**Gallus gallus POLR2B, DNA-directed RNA polymerase subunit beta [A0A8V0XJR3]**

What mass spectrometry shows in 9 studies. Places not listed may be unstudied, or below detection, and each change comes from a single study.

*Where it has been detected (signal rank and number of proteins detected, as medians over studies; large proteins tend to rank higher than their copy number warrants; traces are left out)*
* bursa of Fabricius (Gallus gallus with Reticuloendotheliosis virus) [#340 of 5600 (1 study)]
* DT40 cells [#600 of 5100 (2 studies, 450 to 740)]
* brain [#1200 of 6300 (1 study)]
* chondrogenic micromass culture [#1300 of 5900 (1 study)]
* midbrain [#1700 of 5800 (1 study)]
* liver [#3000 of 5300 (1 study)]

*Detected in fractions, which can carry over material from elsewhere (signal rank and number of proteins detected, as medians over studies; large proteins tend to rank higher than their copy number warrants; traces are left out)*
* cultured cells, chromosome scaffold [#48 of 300 (1 study)]
* DT40 cells, chromatin [#420 of 4200 (1 study)]

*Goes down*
* day 15 vs day 1 of chondrogenic culture — chondrogenic micromass cultures from chicken embryonic limb bud chondroprogenitor cells — 1.8× (n=3)

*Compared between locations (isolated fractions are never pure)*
* migrasomes (collagen) vs cell body — Gallus gallus embryo cells — 1.5× lower (n=3)
* migrasomes (trypsin) vs cell body — Gallus gallus embryo cells — 1.5× lower (n=2)